Title: PFN2 (Profilin) in Gallus gallus

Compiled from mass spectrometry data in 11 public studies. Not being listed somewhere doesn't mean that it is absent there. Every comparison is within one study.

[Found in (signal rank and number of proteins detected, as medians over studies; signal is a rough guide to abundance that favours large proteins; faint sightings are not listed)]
* chondrogenic micromass culture: rank 180 of 5900 (1 study)
* brain: rank 190 of 6300 (1 study)
* midbrain: rank 340 of 5800 (1 study)
* skeletal muscle: rank 200 of 1000 (1 study)
* liver: rank 380 of 3300 (2 studies, 380 to 390)
* DT40 cells: rank 830 of 5100 (2 studies, 620 to 1000)
* embryonic fibroblasts: rank 630 of 2300 (1 study)
* breast muscle: rank 420 of 840 (2 studies, 270 to 570)
* bursa of Fabricius (Gallus gallus with Reticuloendotheliosis virus): rank 1600 of 5600 (1 study)

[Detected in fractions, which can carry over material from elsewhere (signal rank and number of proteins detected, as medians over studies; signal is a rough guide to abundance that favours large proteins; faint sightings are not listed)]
* DT40 cells, chromatin: rank 740 of 4200 (1 study)